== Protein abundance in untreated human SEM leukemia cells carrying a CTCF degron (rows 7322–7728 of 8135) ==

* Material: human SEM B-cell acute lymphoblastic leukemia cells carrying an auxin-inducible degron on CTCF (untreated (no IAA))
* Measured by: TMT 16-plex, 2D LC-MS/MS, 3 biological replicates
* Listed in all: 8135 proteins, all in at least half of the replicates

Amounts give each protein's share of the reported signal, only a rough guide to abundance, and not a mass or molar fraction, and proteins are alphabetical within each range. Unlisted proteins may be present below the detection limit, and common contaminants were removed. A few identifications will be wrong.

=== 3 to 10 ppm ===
ARVCF [O00192]; BLZF1 [Q9H2G9]; DAB2 [P98082]; DKFZp686C09209 [Q68D98]; FBP1 [P09467]; GXYLT1 [Q4G148]; IBA57 [Q5T440]; MAP3K9 [P80192]; NSUN6 [Q8TEA1]; NUMBL [Q9Y6R0].
PDE4DIP [Q5VU43]; SSH2 [Q76I76]; USP54 [Q70EL1].

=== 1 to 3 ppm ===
CCDC6-PDGFRB fusion protein (A0A2L0A456); Ig-like domain-containing protein (A8K008); ABCA7 [Q8IZY2]; ABCC3 [H0Y8Q6]; ABHD13 [Q7L211]; ABHD6 [Q9BV23]; ABTB1 [Q969K4]; ACAD11 [Q709F0]; ACOT11 [Q8WXI4]; ACP6 [Q9NPH0]; ADAM28 [Q9UKQ2]; AFM [P43652]; AJUBA [Q96IF1]; ALDH1A2 [O94788]; ALG14 [Q96F25]; ALS2CL [Q60I27].
ANGPTL3 [Q9Y5C1]; ANGPTL6 [Q8NI99]; ANK3 [Q12955]; AP4S1 [Q9Y587]; APLF [Q8IW19]; ARAP2 [Q8WZ64]; ARHGEF39 [Q8N4T4]; ARHGEF40 [Q8TER5]; ARMC9 [Q7Z3E5]; ASS1 [P00966]; ATG13 [O75143]; ATP10A [O60312]; ATP13A2 [Q9NQ11]; ATP7B [P35670]; cDNA FLJ40663 fis, clone THYMU2020289, highly similar to Dual specificity protein kinase CLK3 (B3KUU7); BAG3 [O95817].
BAIAP2L1 [Q9UHR4]; BCAR1 [P56945]; BCL2L12 [Q9HB09]; BCL6 [P41182]; BEND4 [Q6ZU67]; BMF [Q96LC9]; BNIP3L [O60238]; BOLA3 [Q53S33]; BTBD7 [Q9P203]; BTBD9 [Q96Q07]; C14orf119 [Q9NWQ9]; C18orf63 [Q68DL7]; C1orf122 [Q6ZSJ8]; C6orf47 [O95873]; CACHD1 [Q5VU97]; CACNB3 [P54284].
CAPN5 [O15484]; CARD6 [Q9BX69]; CBFA2T3 [O75081]; CC2D2A [Q9P2K1]; CCDC138 [Q96M89]; CCDC150 [Q8NCX0]; CCDC34 [Q96HJ3]; CCM2 [Q9BSQ5]; CCNA1 [P78396]; CCNC [P24863]; CCNQ [Q8N1B3]; CDIPT_29874389_46aa; CDK18 [Q07002]; CDT1 [Q9H211]; CEBPZOS [A8MTT3]; CEMIP2 [Q9UHN6].
CEP104 [O60308]; CEP162 [Q5TB80]; CERK [Q8TCT0]; CERS6_169312905_22aa; CFAP58 [Q5T655]; CGNL1 [Q0VF96]; CLCN5 [P51795]; CLSTN3 [Q9BQT9]; CLTA_36190975_286aa; CMAS_22199202_59aa; CMSS1 [Q9BQ75]; COA3 [Q9Y2R0]; COL17A1 [Q9UMD9]; COQ4 [Q9Y3A0]; CPSF4 [O95639]; CTC1 [Q2NKJ3].
CTIF [O43310]; CTTN [Q14247]; CUL7 [Q14999]; DBF4 [Q9UBU7]; DBF4B [Q8NFT6]; DCAF4 [Q8WV16]; DCAKD [Q8WVC6]; DCUN1D3 [Q8IWE4]; DET1 [Q7L5Y6]; DGKQ [P52824]; DHX58 [Q96C10]; DMTF1 [Q9Y222]; DMWD [Q09019]; DNAH8 [Q96JB1]; Dnmt2 [A0A0U1U562]; DOCK3 [Q8IZD9].
DOK2 [O60496]; DOM3Z [A0A024RCW7]; DPY19L3 [Q6ZPD9]; DXO [O77932]; E2F6 [O75461]; EFNB1 [P98172]; ELL3 [Q9HB65]; ENKD1 [Q9H0I2]; ENTPD1 [P49961]; EPHB2 [P29323]; ERCC6L2 [Q5T890]; ERCC8 [Q13216]; ERN1 [O75460]; ESRRA [P11474]; EXD2 [Q9NVH0]; FAM200C [Q8IZ13].
FAM40B [A4D1K4]; FANCC [Q00597]; FASTK [Q14296]; FBXL19 [Q6PCT2]; FBXO31 [Q5XUX0]; FBXW4 [A0A5F9UQ55]; FCGR2A [P12318]; FEM1A [Q9BSK4]; FEM1C [Q96JP0]; FGFR1OP2 [Q9NVK5]; FHAD1 [B1AJZ9]; FHIP2B [Q86V87]; FIRRM [Q9NSG2]; FKRP [Q9H9S5]; FLCN [Q8NFG4]; FLJ39639 [Q2M3D8].
FLT1 [P17948]; FNDC1 [Q4ZHG4]; FURIN [P09958]; GALNT14 [Q96FL9]; GAS2L3 [Q86XJ1]; GIMAP8 [Q8ND71]; GLRX5 [Q86SX6]; GOLGA1 [Q92805]; GPC1 [P35052]; GUCY1A1 [Q02108]; HCG18_30293930_39aa; HEATR6 [Q6AI08]; HIKESHI [Q53FT3]; HLA-DQB1 [P01920]; HMGXB3 [Q12766]; HOXA9 [P31269].
HS6ST1 [O60243]; HSPG2 [P98160]; HYCC1 [Q9BYI3]; HYCC2 [Q8IXS8]; HZF40 [Q6RFR5]; IFFO1 [Q0D2I5]; ING2 [Q9H160]; INO80B [Q9C086]; IP6K2 [Q9UHH9]; IRF9 [Q00978]; ISL2 [Q96A47]; ISOC2 [Q96AB3]; KIAA0319L [Q8IZA0]; KIAA1191 [Q96A73]; KICS2 [Q96MD2]; KIFAP3 [Q92845].
KIFC3 [Q9BVG8]; KLF10 [Q13118]; KLHDC10 [Q6PID8]; KLHL4 [Q9C0H6]; KLHL9 [Q9P2J3]; KMT5A [Q9NQR1]; KRCC1 [Q9NPI7]; LIG4 [P49917]; LILRB1 [A0A0G2JNM2]; LILRB2 [Q8N423]; LRP1B [Q9NZR2]; LRRK1 [Q38SD2]; LRRK2 [Q5S007]; LZTFL1 [H7C488]; MANBAL [Q9NQG1]; MANEA [Q5SRI9].
MAP3K11 [Q16584]; MCTP2 [Q6DN12]; MDM1 [Q8TC05]; MED11 [Q9P086]; MEIS2 [O14770]; MFHAS1 [Q9Y4C4]; MFSD4B [Q5TF39]; MMD [Q15546]; MMP24 [Q9Y5R2]; MROH2B [Q7Z745]; MROH5 [Q6ZUA9]; MSANTD2 [Q6P1R3]; MYH1 [P12882]; MYH13 [Q9UKX3]; MYPOP [Q86VE0]; MZT2B [H7C293].
NAA80 [Q93015]; NES [P48681]; NFIL3 [Q16649]; NINL [Q9Y2I6]; NLRP2 [Q9NX02]; NRCAM [Q92823]; NUS1 [Q96E22]; NXN [Q6DKJ4]; ODC1 [P11926]; OGFOD2 [Q6N063]; OSBPL5 [Q9H0X9]; PABPC4L [P0CB38]; PACS2 [Q86VP3]; PAFAH2 [Q99487]; PANX1 [Q96RD7]; PARD6B [Q9BYG5].
PCDH9 [Q9HC56]; PCNX3 [Q9H6A9]; PDP2 [Q9P2J9]; PFKFB4 [Q16877]; PHLPP2 [Q6ZVD8]; PI4K2B [Q8TCG2]; PIEZO2 [Q9H5I5]; PIGO [Q8TEQ8]; PIGQ [Q9BRB3]; PIK3R6 [Q5UE93]; PITPNM1 [O00562]; PITPNM2 [Q9BZ72]; PKIA [P61925]; PKN3 [Q6P5Z2]; PLCD3 [Q8N3E9]; PLD2 [O14939].
PLEKHA1 [Q9HB21]; PLIN4 [Q96Q06]; PLSCR3 [Q9NRY6]; PNPLA2 [Q96AD5]; POLH [Q9Y253]; POLI [Q9UNA4]; POMGNT1 [Q8WZA1]; PPARGC1B [Q86YN6]; PPEF2 [O14830]; PPM1K [Q8N3J5]; PPP1R3D [O95685]; PPP2R3A [Q06190]; PRADC1 [Q9BSG0]; PRAM1 [Q96QH2]; PRDM12 [Q9H4Q4]; PRMT6 [Q96LA8].
PRNP [P04156]; PTGER4 [P35408]; PTPN14 [Q15678]; QDPR [P09417]; RAB11FIP4 [Q86YS3]; RAB28 [P51157]; RAB29 [O14966]; RAB37 [Q96AX2]; RAD54L [Q92698]; RBFA [Q8N0V3]; REEP6 [Q96HR9]; RFX2 [P48378]; RGL2 [O15211]; RHOB [P62745]; RIC1 [Q4ADV7]; RIN3 [Q8TB24].
RNF135 [Q8IUD6]; RNF216 [Q9NWF9]; RNFT2 [Q96EX2]; ROGDI [Q9GZN7]; RPGRIP1L [Q68CZ1]; RTKN2 [Q8IZC4]; RWDD2B [P57060]; SEMA3A [Q14563]; SEMA4B [Q9NPR2]; SERAC1 [Q96JX3]; SERGEF [Q9UGK8]; SGTB [Q96EQ0]; SH2B1 [Q9NRF2]; SHANK1 [Q9Y566]; SHF [H0YLM1]; SIAE [Q9HAT2].
SIKE1 [Q9BRV8]; SIVA1 [O15304]; SLC25A23 [Q9BV35]; SLC25A42 [Q86VD7]; SLC41A3 [Q96GZ6]; SLC5A6 [Q9Y289]; SLC7A11 [Q9UPY5]; SLC9A7 [Q96T83]; SLF1 [Q9BQI6]; SLFN12 [Q8IYM2]; SMIM13 [P0DJ93]; SMPDL3A [Q92484]; SNAP47 [Q5SQN1]; SNX16 [P57768]; SNX8 [Q9Y5X2]; SOS2 [Q07890].
SP7 [Q8TDD2]; SPATA13 [Q96N96]; SPATA20 [Q8TB22]; SPIN2B [Q9BPZ2]; STARD13 [Q9Y3M8]; STK40 [Q8N2I9]; STX11 [O75558]; SVBP [Q8N300]; TAB3 [Q8N5C8]; TAF1C [Q15572]; TAFAZZIN [Q16635]; TANGO6 [Q9C0B7]; TBC1D25 [Q3MII6]; TBC1D8B [Q0IIM8]; TCEAL2 [Q9H3H9]; TCP11L1 [Q9NUJ3].
TENM4 [Q6N022]; TENT2 [Q6PIY7]; TGIF1 [Q15583]; THAP3 [Q8WTV1]; TICAM1 [Q8IUC6]; TMEM106B [Q9NUM4]; TMEM126B [Q8IUX1]; TMEM160 [Q9NX00]; TNK2 [Q07912]; TNKS [O95271]; TRAK1 [Q9UPV9]; TRDMT1 [O14717]; TRIM27 [P14373]; TRIM36 [Q9NQ86]; TRIM37 [O94972]; TRIM46 [Q7Z4K8].
TRIM58 [Q8NG06]; TRIM62 [Q9BVG3]; TRIM8 [Q9BZR9]; TRPC4AP [Q8TEL6]; TSBP1 [Q5SRN2]; TSGA10 [Q9BZW7]; TTBK1 [Q5TCY1]; TTC21B [Q7Z4L5]; TUB [P50607]; TUBD1 [Q9UJT1]; TXNDC16 [Q9P2K2]; UBE3B [Q7Z3V4]; uc001vpm.3; uc002uwu.3; uc003pue.3; uc010fqn.3.
uc031qkj.1; UPRT [Q96BW1]; UQCC4 [Q4G0I0]; USP32 [Q8NFA0]; USP38 [Q8NB14]; USP6 [P35125]; VPS54 [Q9P1Q0]; VWA5A [O00534]; WDR19 [Q8NEZ3]; WIPF2 [Q8TF74]; WWC3 [Q9ULE0]; XPR1 [Q9UBH6]; XRCC3 [O43542]; ZBED3 [Q96IU2]; ZBTB5 [O15062]; ZBTB8A [Q96BR9].
ZDHHC8 [Q9ULC8]; ZFAT [Q9P243]; ZFYVE27 [Q5T4F4]; ZFYVE9 [O95405]; ZGRF1 [Q86YA3]; ZNF101 [Q8IZC7]; ZNF114 [Q8NC26]; ZNF2 [Q9BSG1]; ZNF202 [O95125]; ZNF213 [O14771]; ZNF264 [O43296]; ZNF273 [Q14593]; ZNF282 [Q9UDV7]; ZNF33A [Q06730]; ZNF347 [Q96SE7]; ZNF408 [Q9H9D4].
ZNF417 [Q8TAU3]; ZNF43 [P17038]; ZNF436 [Q9C0F3]; ZNF440 [Q8IYI8]; ZNF490 [Q9ULM2]; ZNF524 [Q96C55]; ZNF561 [Q8N587]; ZNF583 [Q96ND8]; ZNF610 [Q8N9Z0]; ZNF619 [Q8N2I2]; ZNF624 [Q9P2J8]; ZNF655 [Q8N720]; ZNF660 [Q6AZW8]; ZNF672 [Q499Z4]; ZNF703 [Q9H7S9]; ZNF707 [Q96C28].
ZNF775 [Q96BV0]; ZNF777 [Q9ULD5]; ZNF784 [Q8NCA9]; ZNF79 [Q15937]; ZNF791 [Q3KP31]; ZNF81 [P51508]; ZNF850 [A8MQ14]; ZNF865 [P0CJ78]; ZSCAN26 [Q16670]; ZSCAN31 [Q96LW9].